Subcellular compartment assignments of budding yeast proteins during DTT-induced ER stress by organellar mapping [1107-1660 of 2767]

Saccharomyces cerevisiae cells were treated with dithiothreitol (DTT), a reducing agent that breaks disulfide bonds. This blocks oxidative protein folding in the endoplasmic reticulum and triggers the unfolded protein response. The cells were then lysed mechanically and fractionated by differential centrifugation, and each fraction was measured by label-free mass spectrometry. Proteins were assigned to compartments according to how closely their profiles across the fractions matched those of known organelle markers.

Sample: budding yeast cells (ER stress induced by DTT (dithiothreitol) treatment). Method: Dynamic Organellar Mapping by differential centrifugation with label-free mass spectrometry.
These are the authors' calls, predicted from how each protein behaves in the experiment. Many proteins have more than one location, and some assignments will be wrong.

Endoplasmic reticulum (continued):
SEC39 (Protein transport protein SEC39); SEC61 (Protein transport protein SEC61); SEC62 (Translocation protein SEC62); SEC63 (Protein translocation protein SEC63); SEC66 (Translocation protein SEC66); SEC72 (Translocation protein SEC72): annotated in UniProt as cytoplasm; SED4 (Putative guanine nucleotide-exchange factor SED4); SEY1 (Protein SEY1); SHE10 (Outer spore wall assembly protein SHE10): annotated in UniProt as mitochondrion; SIL1 (Nucleotide exchange factor SIL1); SLC1 (1-acyl-sn-glycerol-3-phosphate acyltransferase): annotated in UniProt as lipid droplet; SNL1 (HSP70 co-chaperone SNL1); SPC2 (Signal peptidase complex subunit 2); SPC3 (Signal peptidase complex subunit 3); SPF1 (Endoplasmic reticulum transmembrane helix translocase); SRP101 (Signal recognition particle receptor subunit alpha homolog); SRP102 (Signal recognition particle receptor subunit beta); SSH1 (Sec sixty-one protein homolog); SSM4 (ERAD-associated E3 ubiquitin-protein ligase DOA10); SSS1 (Protein transport protein SSS1).
STE24 (CAAX prenyl protease 1); STT3 (Dolichyl-diphosphooligosaccharide--protein glycosyltransferase subunit STT3); SUR2 (Sphingolipid C4-hydroxylase SUR2); SWP1 (Dolichyl-diphosphooligosaccharide--protein glycosyltransferase subunit SWP1); TCB1 (Tricalbin-1); TCB2 (Tricalbin-2); TCB3 (Tricalbin-3); TED1 (Protein TED1); TIP20 (Protein transport protein TIP20); TSC13 (Very-long-chain enoyl-CoA reductase); TYW1 (S-adenosyl-L-methionine-dependent tRNA 4-demethylwyosine synthase); UBC6 (Ubiquitin-conjugating enzyme E2 6); UBP1 (Ubiquitin carboxyl-terminal hydrolase 1); UBX2 (UBX domain-containing protein 2); UBX7 (UBX domain-containing protein 7); UFE1 (Syntaxin UFE1); ULI1 (Unfolded protein response-inducible protein 1); USA1 (U1 SNP1-associating protein 1); USE1 (Protein transport protein USE1); VOA1 (V0 assembly protein 1).
VPH2 (Vacuolar ATPase assembly integral membrane protein VPH2); VPS70 (Vacuolar protein sorting-associated protein 70); WBP1 (Dolichyl-diphosphooligosaccharide--protein glycosyltransferase subunit WBP1); YBR096W (Probable thioesterase YBR096W); YDR476C (Uncharacterized protein YDR476C); YEL043W (Uncharacterized protein YEL043W); YET1 (Endoplasmic reticulum transmembrane protein 1); YET3 (Endoplasmic reticulum transmembrane protein 3); YGL140C (Uncharacterized membrane protein YGL140C); YHR045W (Putative uncharacterized protein YHR045W); YIM1 (Protein YIM1): annotated in UniProt as lipid droplet and mitochondrion; YJR015W (Uncharacterized endoplasmic reticulum membrane protein YJR015W); YNR021W (UPF0674 endoplasmic reticulum membrane protein YNR021W); YOP1 (Protein YOP1); YOS9 (Protein OS-9 homolog); YPR063C (Uncharacterized protein YPR063C); YPR114W (Uncharacterized TLC domain-containing protein YPR114W).

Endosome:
ATG20 (Autophagy-related protein 20); ATG21 (Autophagy-related protein 21); BRO1 (Vacuolar-sorting protein BRO1); COS6 (Protein COS6); DID2 (Vacuolar protein-sorting-associated protein 46); DID4 (DOA4-independent degradation protein 4); DOA4 (Ubiquitin carboxyl-terminal hydrolase 4); EAR1 (Protein EAR1); ENT3 (Epsin-3): annotated in UniProt as cytoplasm and Golgi; HSE1 (Class E vacuolar protein-sorting machinery protein HSE1); HSV2 (SVP1-like protein 2); IST1 (Vacuolar protein sorting-associated protein IST1); MON1 (Vacuolar fusion protein MON1).
MON2 (Protein MON2): annotated in UniProt as Golgi; MVP1 (Sorting nexin MVP1); PEP12 (Syntaxin PEP12); PEP3 (Vacuolar membrane protein PEP3); PEP5 (E3 ubiquitin-protein ligase PEP5); PEP7 (Vacuolar segregation protein PEP7); PEP8 (Carboxypeptidase Y-deficient protein 8); SNF7 (Vacuolar-sorting protein SNF7); SNX3 (Sorting nexin-3); SNX4 (Sorting nexin-4); SNX41 (Sorting nexin-41); VPS13 (Intermembrane lipid transfer protein VPS13); VPS15 (Serine/threonine-protein kinase VPS15).
VPS16 (Vacuolar protein sorting-associated protein 16); VPS17 (Vacuolar protein sorting-associated protein 17): annotated in UniProt as endomembrane system; VPS21 (Vacuolar protein sorting-associated protein 21); VPS24 (Vacuolar protein-sorting-associated protein 24); VPS27 (Vacuolar protein sorting-associated protein 27); VPS3 (Vacuolar protein sorting-associated protein 3): annotated in UniProt as cytoplasm; VPS30 (Vacuolar protein sorting-associated protein 30); VPS33 (Vacuolar protein sorting-associated protein 33); VPS34 (Phosphatidylinositol 3-kinase VPS34); VPS35 (Vacuolar protein sorting-associated protein 35); VPS38 (Vacuolar protein sorting-associated protein 38); VPS4 (Vacuolar protein sorting-associated protein 4); VPS5 (Vacuolar protein sorting-associated protein 5).
VPS8 (Vacuolar protein sorting-associated protein 8): annotated in UniProt as Golgi; VTA1 (Vacuolar protein sorting-associated protein VTA1); VTH2 (VPS10 homolog 2): annotated in UniProt as Golgi; YPT35 (Endosomal/vacuolar adapter protein YPT35); YPT53 (GTP-binding protein YPT53): annotated in UniProt as cell membrane.

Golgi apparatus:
AKR1 (Palmitoyltransferase AKR1); ANP1 (Mannan polymerase II complex ANP1 subunit); ANY1 (Scramblase ANY1); APL5 (AP-3 complex subunit delta); APL6 (AP-3 complex subunit beta); APM1 (AP-1 complex subunit mu-1-I): annotated in UniProt as cytoplasmic vesicle and clathrin-coated vesicle membrane; APM3 (AP-3 complex subunit mu); ARF1 (ADP-ribosylation factor 1); ARF2 (ADP-ribosylation factor 2); ARL1 (ADP-ribosylation factor-like protein 1); AUR1 (Inositol phosphorylceramide synthase catalytic subunit AUR1); BCH1 (Protein BCH1); BUG1 (Binder of USO1 and GRH1 protein 1); CHC1 (Clathrin heavy chain): annotated in UniProt as cytoplasmic vesicle membrane and membrane; CHS5 (Chitin biosynthesis protein CHS5); CLC1 (Clathrin light chain): annotated in UniProt as cytoplasmic vesicle membrane and membrane.
COG1 (Conserved oligomeric Golgi complex subunit 1); COG2 (Conserved oligomeric Golgi complex subunit 2); COG3 (Conserved oligomeric Golgi complex subunit 3); COG4 (Conserved oligomeric Golgi complex subunit 4); COG5 (Conserved oligomeric Golgi complex subunit 5); COG6 (Conserved oligomeric Golgi complex subunit 6); COG7 (Conserved oligomeric Golgi complex subunit 7); COG8 (Conserved oligomeric Golgi complex subunit 8); COY1 (Protein CASP); DNF3 (Probable phospholipid-transporting ATPase DNF3); DRS2 (Phospholipid-transporting ATPase DRS2); ENT5 (Epsin-5): annotated in UniProt as cytoplasm and endosome membrane; FRQ1 (Calcium-binding protein NCS-1): annotated in UniProt as bud membrane; GDA1 (Guanosine-diphosphatase); GDT1 (Divalent cation/proton antiporter GDT1); GEA2 (ARF guanine-nucleotide exchange factor 2).
GGA1 (ADP-ribosylation factor-binding protein GGA1); GGA2 (ADP-ribosylation factor-binding protein GGA2); GLO3 (ADP-ribosylation factor GTPase-activating protein GLO3); GNT1 (Glucose N-acetyltransferase 1); GOS1 (Golgi SNAP receptor complex member 1); GRH1 (GRASP65 homolog protein 1); GRX7 (Monothiol glutaredoxin-7); GYP1 (GTPase-activating protein GYP1); HOC1 (Putative glycosyltransferase HOC1); KES1 (Oxysterol-binding protein homolog 4); KEX1 (Pheromone-processing carboxypeptidase KEX1); KEX2 (Kexin); KRE2 (Glycolipid 2-alpha-mannosyltransferase); KTR1 (Alpha-1,2 mannosyltransferase KTR1); KTR3 (Probable mannosyltransferase KTR3); KTR4 (Probable mannosyltransferase KTR4).
KTR7 (Probable mannosyltransferase KTR7); LCB5 (Sphingoid long chain base kinase 5); MNN1 (Alpha-1,3-mannosyltransferase MNN1); MNN10 (Probable alpha-1,6-mannosyltransferase MNN10); MNN11 (Probable alpha-1,6-mannosyltransferase MNN11); MNN2 (Alpha-1,2-mannosyltransferase MNN2); MNN4 (Mannosyltransferase regulator 4); MNN5 (Alpha-1,2-mannosyltransferase MNN5); MNN9 (Mannan polymerase complexes subunit MNN9); MNT2 (Alpha-1,3-mannosyltransferase MNT2); MNT3 (Alpha-1,3-mannosyltransferase MNT3); OCH1 (Initiation-specific alpha-1,6-mannosyltransferase); PMR1 (Calcium-transporting ATPase 1); PSG1 (PMA1 stabilization in the Golgi protein 1); RBD2 (Rhomboid-type serine protease 2); RIC1 (Guanine nucleotide exchange factor subunit RIC1).
RUD3 (GRIP domain-containing protein RUD3); SBE2 (Protein SBE2); SED5 (Integral membrane protein SED5); SFT2 (Protein transport protein SFT2); SSP120 (Protein SSP120); STE13 (Dipeptidyl aminopeptidase A): annotated in UniProt as vacuole; SYT1 (Arf guanine nucleotide exchange factor SYT1): annotated in UniProt as cytoplasm; TLG2 (t-SNARE affecting a late Golgi compartment protein 2); TRS130 (Trafficking protein particle complex II-specific subunit 130); TRS65 (Trafficking protein particle complex II-specific subunit 65); TUL1 (Transmembrane E3 ubiquitin-protein ligase 1); TVP18 (Golgi apparatus membrane protein TVP18); TVP23 (Golgi apparatus membrane protein TVP23); USO1 (Intracellular protein transport protein USO1); VAN1 (Mannan polymerase I complex VAN1 subunit); VPS74 (Vacuolar protein sorting-associated protein 74).
YIP5 (Protein YIP5); YND1 (Golgi apyrase); YUR1 (Probable mannosyltransferase YUR1).

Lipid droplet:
ERG6 (Sterol 24-C-methyltransferase ERG6): annotated in UniProt as microsome and mitochondrion; ERG7 (Lanosterol synthase ERG7); LDH1 (Lipid droplet hydrolase 1); PET10 (Protein PET10); TGL1 (Sterol esterase TGL1); TGL3 (Triacylglycerol lipase 3); TGL4 (Triacylglycerol lipase 4); TGL5 (Triacylglycerol lipase 5).

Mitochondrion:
AAT1 (Aspartate aminotransferase, mitochondrial); ABF2 (ARS-binding factor 2, mitochondrial); ACH1 (Acetyl-CoA hydrolase): annotated in UniProt as cytoplasm; ACO1 (Aconitate hydratase, mitochondrial); ACO2 (Homocitrate dehydratase, mitochondrial); ACP1 (Acyl carrier protein, mitochondrial); ADH3 (Alcohol dehydrogenase 3, mitochondrial); ADH4 (Alcohol dehydrogenase 4); AFG1 (Protein AFG1); AFG3 (Mitochondrial inner membrane m-AAA protease component YTA10); AGC1 (Mitochondrial aspartate-glutamate transporter AGC1); AIM10 (Probable proline--tRNA ligase, mitochondrial); AIM17 (Probable oxidoreductase AIM17); AIM23 (Altered inheritance of mitochondria protein 23, mitochondrial); AIM24 (Altered inheritance of mitochondria protein 24, mitochondrial); AIM41 (Altered inheritance of mitochondria protein 41, mitochondrial); AIM45 (Probable electron transfer flavoprotein subunit alpha, mitochondrial); AIM46 (Altered inheritance of mitochondria protein 46, mitochondrial); AIM9 (Altered inheritance of mitochondria protein 9, mitochondrial); ALD4 (Potassium-activated aldehyde dehydrogenase, mitochondrial).
ALD5 (Aldehyde dehydrogenase 5, mitochondrial); ALO1 (D-arabinono-1,4-lactone oxidase); ALT1 (Alanine aminotransferase, mitochondrial); ARG2 (Amino-acid acetyltransferase, mitochondrial); ARG5,6 (Protein ARG5,6, mitochondrial); ARG7 (Arginine biosynthesis bifunctional protein ArgJ, mitochondrial); ARG8 (Acetylornithine aminotransferase, mitochondrial); ARH1 (Probable NADPH:adrenodoxin oxidoreductase, mitochondrial); ATM1 (Iron-sulfur clusters transporter ATM1, mitochondrial); ATP1 (ATP synthase subunit alpha, mitochondrial); ATP10 (Mitochondrial ATPase complex subunit ATP10); ATP11 (Protein ATP11, mitochondrial); ATP12 (Protein ATP12, mitochondrial); ATP14 (ATP synthase subunit H, mitochondrial); ATP16 (ATP synthase subunit delta, mitochondrial); ATP2 (ATP synthase subunit beta, mitochondrial); ATP20 (ATP synthase subunit g, mitochondrial); ATP25 (ATPase synthesis protein 25, mitochondrial); ATP3 (ATP synthase subunit gamma, mitochondrial); ATP4 (ATP synthase subunit 4, mitochondrial).
ATP5 (ATP synthase subunit 5, mitochondrial); ATP7 (ATP synthase subunit d, mitochondrial); BAT1 (Branched-chain-amino-acid aminotransferase, mitochondrial); BIO2 (Biotin synthase, mitochondrial); BNA4 (Kynurenine 3-monooxygenase); CAF4 (CCR4-associated factor 4); CBP2 (Cytochrome B pre-mRNA-processing protein 2); CBP3 (Protein CBP3, mitochondrial); CBP6 (Cytochrome B pre-mRNA-processing protein 6); CCE1 (Cruciform cutting endonuclease 1, mitochondrial); CCM1 (Mitochondrial 15S rRNA processing factor CCM1); CCP1 (Cytochrome c peroxidase, mitochondrial); CEM1 (3-oxoacyl-[acyl-carrier-protein] synthase homolog); CIR1 (Probable electron transfer flavoprotein subunit beta); CIR2 (Probable electron transfer flavoprotein-ubiquinone oxidoreductase, mitochondrial); CIT1 (Citrate synthase, mitochondrial); COQ1 (Hexaprenyl pyrophosphate synthase, mitochondrial); COQ10 (Coenzyme Q-binding protein COQ10, mitochondrial); COQ11 (MIOREX complex component 2); COQ3 (Ubiquinone biosynthesis O-methyltransferase, mitochondrial).
COQ5 (2-methoxy-6-polyprenyl-1,4-benzoquinol methylase, mitochondrial); COQ6 (Ubiquinone biosynthesis monooxygenase COQ6, mitochondrial); COQ8 (Atypical kinase COQ8, mitochondrial); COQ9 (Ubiquinone biosynthesis protein COQ9, mitochondrial); COR1 (Cytochrome b-c1 complex subunit 1, mitochondrial); COX12 (Cytochrome c oxidase subunit 12, mitochondrial); COX15 (Heme A synthase COX15); COX2 (Cytochrome c oxidase subunit 2); COX20 (Cytochrome c oxidase assembly protein COX20, mitochondrial); COX4 (Cytochrome c oxidase subunit 4, mitochondrial); COX6 (Cytochrome c oxidase subunit 6, mitochondrial); CPR3 (Peptidyl-prolyl cis-trans isomerase C, mitochondrial); CYC1 (Cytochrome c isoform 1); CYC2 (Cytochrome c mitochondrial import factor CYC2); CYM1 (Presequence protease, mitochondrial); CYT1 (Cytochrome c1, heme protein, mitochondrial); DIA4 (Serine--tRNA ligase, mitochondrial); DIC1 (Mitochondrial dicarboxylate transporter); DLD1 (D-lactate dehydrogenase [cytochrome] 1, mitochondrial); DLD2 (D-2-hydroxyglutarate--pyruvate transhydrogenase DLD2).
ECM31 (3-methyl-2-oxobutanoate hydroxymethyltransferase); EHD3 (Small ribosomal subunit protein mS47); ERV1 (Mitochondrial FAD-linked sulfhydryl oxidase ERV1); ETR1 (Enoyl-[acyl-carrier-protein] reductase, mitochondrial); FMP10 (Uncharacterized mitochondrial membrane protein FMP10); FMP25 (Protein FMP25, mitochondrial); FMP40 (Protein adenylyltransferase SelO, mitochondrial); FOL1 (Folic acid synthesis protein FOL1); FSF1 (Sideroflexin FSF1); FUM1 (Fumarate hydratase, mitochondrial); FZO1 (Mitofusin FZO1); GCV1 (Aminomethyltransferase, mitochondrial); GCV2 (Glycine dehydrogenase (decarboxylating), mitochondrial); GCV3 (Glycine cleavage system H protein, mitochondrial); GEM1 (Mitochondrial Rho GTPase 1); GEP3 (Genetic interactor of prohibitins 3, mitochondrial); GEP4 (Phosphatidylglycerophosphatase GEP4, mitochondrial); GGC1 (Mitochondrial GTP/GDP carrier protein 1); GRX5 (Monothiol glutaredoxin-5, mitochondrial); GUT2 (Glycerol-3-phosphate dehydrogenase, mitochondrial).
HEM1 (5-aminolevulinate synthase, mitochondrial); HEM14 (Protoporphyrinogen oxidase); HEM15 (Ferrochelatase, mitochondrial); HER2 (Glutamyl-tRNA(Gln) amidotransferase subunit A, mitochondrial); HFA1 (Acetyl-CoA carboxylase, mitochondrial); HSP10 (10 kDa heat shock protein, mitochondrial); HSP60 (Heat shock protein 60, mitochondrial); HSP78 (Heat shock protein 78, mitochondrial); HTD2 (Hydroxyacyl-thioester dehydratase type 2, mitochondrial); IBA57 (Iron-sulfur cluster assembly factor IBA57, mitochondrial); ICP55 (Intermediate cleaving peptidase 55); IDH1 (Isocitrate dehydrogenase [NAD] subunit 1, mitochondrial); IDH2 (Isocitrate dehydrogenase [NAD] subunit 2, mitochondrial); IDP1 (Isocitrate dehydrogenase [NADP], mitochondrial); IFM1 (Translation initiation factor IF-2, mitochondrial); ILV1 (Threonine dehydratase, mitochondrial); ILV2 (Acetolactate synthase catalytic subunit, mitochondrial); ILV3 (Dihydroxy-acid dehydratase, mitochondrial); ILV5 (Ketol-acid reductoisomerase, mitochondrial); ILV6 (Acetolactate synthase small subunit, mitochondrial).
IMG1 (Large ribosomal subunit protein bL19m); IMG2 (Large ribosomal subunit protein mL49); IMO32 (Probable alcohol acetyltransferase); ISD11 (Protein ISD11); ISM1 (Isoleucine--tRNA ligase, mitochondrial); JAC1 (J-type co-chaperone JAC1, mitochondrial); KGD1 (2-oxoglutarate dehydrogenase, mitochondrial); KGD2 (Dihydrolipoyllysine-residue succinyltransferase component of 2-oxoglutarate dehydrogenase complex, mitochondrial); LAT1 (Dihydrolipoyllysine-residue acetyltransferase component of pyruvate dehydrogenase complex, mitochondrial); LEU9 (2-isopropylmalate synthase 2, mitochondrial); LIP5 (Lipoyl synthase, mitochondrial); LPD1 (Dihydrolipoyl dehydrogenase, mitochondrial); LSC1 (Succinate--CoA ligase [ADP-forming] subunit alpha, mitochondrial); LSC2 (Succinate--CoA ligase [ADP-forming] subunit beta, mitochondrial); LYS12 (Homoisocitrate dehydrogenase, mitochondrial); LYS4 (Homoaconitase, mitochondrial); MAE1 (NAD-dependent malic enzyme, mitochondrial); MAS1 (Mitochondrial-processing peptidase subunit beta); MAS2 (Mitochondrial-processing peptidase subunit alpha); MCR1 (NADH-cytochrome b5 reductase 2).
MCT1 (Malonyl CoA-acyl carrier protein transacylase, mitochondrial); MCX1 (ATP-dependent clpX-like chaperone, mitochondrial); MCY1 (Putative mitochondrial cysteine synthase); MDH1 (Malate dehydrogenase, mitochondrial); MDJ1 (DnaJ homolog 1, mitochondrial); MDL1 (ATP-dependent permease MDL1, mitochondrial); MDL2 (ATP-dependent permease MDL2, mitochondrial); MDM10 (Mitochondrial distribution and morphology protein 10); MDM38 (Mitochondrial distribution and morphology protein 38); MDV1 (Mitochondrial division protein 1); MEF1 (Elongation factor G, mitochondrial); MEF2 (Ribosome-releasing factor 2, mitochondrial); MGE1 (GrpE protein homolog, mitochondrial); MGM1 (Dynamin-like GTPase MGM1, mitochondrial); MGM101 (Mitochondrial genome maintenance protein MGM101); MGR1 (Mitochondrial inner membrane i-AAA protease supercomplex subunit MGR1); MGR3 (Mitochondrial inner membrane i-AAA protease supercomplex subunit MGR3); MHR1 (Large ribosomal subunit protein mL67); MIA40 (Mitochondrial intermembrane space import and assembly protein 40); MIC12 (MICOS complex subunit MIC12).
MIC19 (MICOS complex subunit MIC19); MIC26 (MICOS subunit MIC26); MIC27 (MICOS complex subunit MIC27); MIC60 (MICOS complex subunit MIC60); MIR1 (Mitochondrial phosphate carrier protein); MIS1 (C-1-tetrahydrofolate synthase, mitochondrial); MMF1 (Protein MMF1, mitochondrial); MMT1 (Mitochondrial metal transporter 1); MNP1 (Large ribosomal subunit protein bL12m); MPC3 (Mitochondrial pyruvate carrier 3); MPM1 (Mitochondrial peculiar membrane protein 1); MRH4 (ATP-dependent RNA helicase MRH4, mitochondrial); MRP1 (Small ribosomal subunit protein mS43); MRP13 (Small ribosomal subunit protein mS27); MRP21 (Small ribosomal subunit protein bS21m); MRP4 (Small ribosomal subunit protein uS2m); MRP51 (Small ribosomal subunit protein bS1m); MRP7 (Large ribosomal subunit protein bL27m); MRPL1 (Large ribosomal subunit protein uL1m); MRPL10 (Large ribosomal subunit protein uL15m).
MRPL11 (Large ribosomal subunit protein uL10m); MRPL13 (Large ribosomal subunit protein mL50); MRPL15 (Large ribosomal subunit protein mL57); MRPL16 (Large ribosomal subunit protein uL16m); MRPL17 (Large ribosomal subunit protein mL46); MRPL19 (Large ribosomal subunit protein uL11m); MRPL22 (Large ribosomal subunit protein uL22m); MRPL24 (Large ribosomal subunit protein bL28m); MRPL3 (Large ribosomal subunit protein mL44); MRPL35 (Large ribosomal subunit protein mL38); MRPL4 (Large ribosomal subunit protein uL29m); MRPL40 (Large ribosomal subunit protein uL24m); MRPL50 (Large ribosomal subunit protein bL9m); MRPL6 (Large ribosomal subunit protein uL6m); MRPL7 (Large ribosomal subunit protein uL5m); MRPL8 (Large ribosomal subunit protein bL17m); MRPL9 (Large ribosomal subunit protein uL3m); MRPS17 (Small ribosomal subunit protein uS17m); MRPS18 (Small ribosomal subunit protein uS11m); MRPS28 (Small ribosomal subunit protein uS15m).
MRPS35 (Small ribosomal subunit protein mS45); MRPS5 (Small ribosomal subunit protein uS5m); MRPS8 (Small ribosomal subunit protein uS8m); MRPS9 (Small ribosomal subunit protein uS9m); MRS1 (Mitochondrial RNA-splicing protein MRS1); MRX1 (MIOREX complex component 1); MRX12 (MIOREX complex component 12); MRX9 (MIOREX complex component 9); MSC6 (Meiotic sister-chromatid recombination protein 6, mitochondrial); MSD1 (Aspartate--tRNA ligase, mitochondrial); MSE1 (Glutamate--tRNA ligase, mitochondrial); MSF1 (Phenylalanine--tRNA ligase, mitochondrial); MSH1 (DNA mismatch repair protein MSH1, mitochondrial); MSK1 (Lysine--tRNA ligase, mitochondrial); MSM1 (Methionine--tRNA ligase, mitochondrial); MSP1 (Outer mitochondrial transmembrane helix translocase); MSR1 (Arginine--tRNA ligase, mitochondrial); MSS116 (ATP-dependent RNA helicase MSS116, mitochondrial); MSS51 (Protein MSS51, mitochondrial); MST1 (Threonine--tRNA ligase, mitochondrial).
MSW1 (Tryptophan--tRNA ligase, mitochondrial); MSY1 (Tyrosine--tRNA ligase, mitochondrial); MTF1 (Mitochondrial transcription factor 1); MTF2 (Mitochondrial translation factor 2); MTG1 (Mitochondrial GTPase 1); MTO1 (Mitochondrial translation optimization protein 1); MXR2 (Peptide methionine sulfoxide reductase 2); NAM2 (Leucine--tRNA ligase, mitochondrial); NAM9 (Small ribosomal subunit protein uS4m); NAT2 (Putative N-terminal acetyltransferase 2): annotated in UniProt as cytoplasm; NCA2 (Nuclear control of ATPase protein 2); NDE1 (External NADH-ubiquinone oxidoreductase 1, mitochondrial); NDI1 (Rotenone-insensitive NADH-ubiquinone oxidoreductase, mitochondrial); NFS1 (Cysteine desulfurase, mitochondrial); NFU1 (NifU-like protein, mitochondrial); NIF3 (NGG1-interacting factor 3); NUC1 (Mitochondrial nuclease); OAC1 (Mitochondrial oxaloacetate transport protein); OCT1 (Mitochondrial intermediate peptidase); ODC2 (Mitochondrial 2-oxodicarboxylate carrier 2).
OM45 (Mitochondrial outer membrane protein OM45); OMS1 (Methyltransferase OMS1, mitochondrial); PAM16 (Mitochondrial import inner membrane translocase subunit TIM16); PAM18 (Mitochondrial import inner membrane translocase subunit TIM14); PDA1 (Pyruvate dehydrogenase E1 component subunit alpha, mitochondrial); PDB1 (Pyruvate dehydrogenase E1 component subunit beta, mitochondrial); PDX1 (Pyruvate dehydrogenase complex protein X component, mitochondrial); PET123 (Small ribosomal subunit protein mS26); PET127 (Putative mitochondrial translation system component PET127); PET54 (Protein PET54); PET9 (ADP,ATP carrier protein 2); PGC1 (Phosphatidylglycerol phospholipase C); PHB1 (Prohibitin-1); PHB2 (Prohibitin-2); PIM1 (Lon protease homolog, mitochondrial); PKP2 ([Pyruvate dehydrogenase (acetyl-transferring)] kinase 2, mitochondrial); PNT1 (Pentamidine resistance factor, mitochondrial); POR1 (Non-selective voltage-gated ion channel 1); POS5 (NADH kinase POS5, mitochondrial); PPA2 (Inorganic pyrophosphatase, mitochondrial).
PRX1 (Peroxiredoxin PRX1, mitochondrial); PSD1 (Phosphatidylserine decarboxylase proenzyme 1, mitochondrial); PTC5 ([Pyruvate dehydrogenase [acetyl-transferring]]-phosphatase 1, mitochondrial); PTH2 (Peptidyl-tRNA hydrolase 2): annotated in UniProt as cytoplasm; PUT2 (Delta-1-pyrroline-5-carboxylate dehydrogenase, mitochondrial); QCR10 (Cytochrome b-c1 complex subunit 10, mitochondrial); QCR2 (Cytochrome b-c1 complex subunit 2, mitochondrial); QCR7 (Cytochrome b-c1 complex subunit 7, mitochondrial); RCF2 (Respiratory supercomplex factor 2, mitochondrial); RDL1 (Thiosulfate:glutathione sulfurtransferase); RDL2 (Thiosulfate sulfurtransferase RDL2, mitochondrial); REX2 (Oligoribonuclease, mitochondrial); RIM1 (Single-stranded DNA-binding protein RIM1, mitochondrial); RIM2 (Mitochondrial pyrimidine nucleotide transporter RIM2); RIP1 (Cytochrome b-c1 complex subunit Rieske, mitochondrial); RMD9 (RNA-binding protein RMD9, mitochondrial); RML2 (Large ribosomal subunit protein uL2m); RPM2 (Ribonuclease P protein component, mitochondrial); RPO41 (DNA-directed RNA polymerase, mitochondrial); RRF1 (Ribosome-recycling factor, mitochondrial).
RSM10 (Small ribosomal subunit protein uS10m); RSM22 (Ribosome assembly protein RSM22, mitochondrial); RSM23 (Small ribosomal subunit protein mS29); RSM24 (Small ribosomal subunit protein mS35); RSM25 (Small ribosomal subunit protein mS23); RSM26 (Small ribosomal subunit protein mS42); RSM28 (Small ribosomal subunit protein mS46); RSM7 (Small ribosomal subunit protein uS7m); SAM35 (Sorting assembly machinery 35 kDa subunit); SAM37 (Sorting assembly machinery 37 kDa subunit); SAM50 (Sorting assembly machinery 50 kDa subunit); SCM4 (Protein SCM4): annotated in UniProt as membrane; SCO1 (Protein SCO1, mitochondrial); SCO2 (Protein SCO2, mitochondrial); SDH1 (Succinate dehydrogenase [ubiquinone] flavoprotein subunit, mitochondrial); SDH2 (Succinate dehydrogenase [ubiquinone] iron-sulfur subunit, mitochondrial); SDH7 (Succinate dehydrogenase assembly factor 3, mitochondrial); SDH8 (Succinate dehydrogenase assembly factor 4, mitochondrial); SEN2 (tRNA-splicing endonuclease subunit SEN2); SHM1 (Serine hydroxymethyltransferase, mitochondrial).
SHY1 (Cytochrome oxidase assembly protein SHY1); SLS1 (Sigma-like sequence protein 1, mitochondrial); SOD2 (Superoxide dismutase [Mn], mitochondrial); SSC1 (Import motor subunit, mitochondrial); SSQ1 (Iron-sulfur cluster biogenesis chaperone, mitochondrial); TAH18 (NADPH-dependent diflavin oxidoreductase 1); TAZ1 (Tafazzin); TCD1 (tRNA threonylcarbamoyladenosine dehydratase 1); TCD2 (tRNA threonylcarbamoyladenosine dehydratase 2); TCM62 (Mitochondrial chaperone TCM62); TIM10 (Mitochondrial import inner membrane translocase subunit TIM10); TIM13 (Mitochondrial import inner membrane translocase subunit TIM13); TIM23 (Mitochondrial import inner membrane translocase subunit TIM23); TIM44 (Mitochondrial import inner membrane translocase subunit TIM44); TIM50 (Mitochondrial import inner membrane translocase subunit TIM50); TIM54 (Mitochondrial import inner membrane translocase subunit TIM54); TIM8 (Mitochondrial import inner membrane translocase subunit TIM8); TIM9 (Mitochondrial import inner membrane translocase subunit TIM9); TOM20 (Mitochondrial import receptor subunit TOM20); TOM22 (Mitochondrial import receptor subunit TOM22).
TOM40 (Mitochondrial import receptor subunit TOM40); TOM70 (Mitochondrial import receptor subunit TOM70); TOM71 (Protein TOM71); TUF1 (Elongation factor Tu, mitochondrial); UGO1 (Mitochondrial fusion and transport protein UGO1); UTP23 (rRNA-processing protein UTP23); VAR1 (Small ribosomal subunit protein uS3m); YDR061W (Uncharacterized ABC transporter ATP-binding protein YDR061W); YEA6 (Mitochondrial nicotinamide adenine dinucleotide transporter 2); YFR045W (Uncharacterized mitochondrial carrier YFR045W); YHM2 (Citrate/oxoglutarate carrier protein); YIL002W-A (Uncharacterized protein YIL002W-A); YLH47 (LETM1 domain-containing protein YLH47, mitochondrial); YMC1 (Mitochondrial glycine transporter YMC1); YMC2 (Carrier protein YMC2, mitochondrial); YME1 (Mitochondrial inner membrane i-AAA protease supercomplex subunit YME1); YME2 (Mitochondrial escape protein 2); YML6 (Large ribosomal subunit protein uL4m); YMR130W (Uncharacterized protein YMR130W); YNR040W (Uncharacterized protein YNR040W).
YOR022C (Probable phospholipase YOR022C, mitochondrial); YSC83 (UPF0744 protein YSC83); YTA12 (Mitochondrial inner membrane m-AAA protease component YTA12); ZIM17 (Mitochondrial protein import protein ZIM17).

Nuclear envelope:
ASI3 (Probable ERAD-associated E3 ubiquitin-protein ligase ASI1); ASM4 (Nucleoporin ASM4); CDC31 (Cell division control protein 31); CNM67 (Chaotic nuclear migration protein 67): annotated in UniProt as cytoplasm and cytoskeleton; CSE1 (Importin alpha re-exporter); GLE2 (mRNA export factor GLE2); HEH2 (Inner nuclear membrane protein HEH2); MLP1 (Protein MLP1); MLP2 (Protein MLP2); MPS3 (Spindle pole body assembly component MPS3); NDC1 (Nucleoporin NDC1); NIC96 (Nucleoporin NIC96); NSG1 (Protein NSG1): annotated in UniProt as endoplasmic reticulum; NSP1 (Nucleoporin NSP1); NTF2 (Nuclear transport factor 2): annotated in UniProt as cytoplasm; NUD1 (Protein NUD1); NUP1 (Nucleoporin NUP1); NUP100 (Nucleoporin NUP100/NSP100).